Met-Trp

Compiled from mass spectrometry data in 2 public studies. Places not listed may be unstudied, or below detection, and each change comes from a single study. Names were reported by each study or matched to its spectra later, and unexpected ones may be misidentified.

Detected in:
- jejunum lumen (Homo sapiens) | 1 study
- cecal contents (Mus musculus) | 1 study
- cecal contents (Mus musculus with Eggerthella lenta) | 1 study
- large intestine contents (Mus musculus) | 1 study
- large intestine contents (Mus musculus with Eggerthella lenta) | 1 study
- small intestine contents (Mus musculus) | 1 study
- small intestine contents (Mus musculus with Eggerthella lenta) | 1 study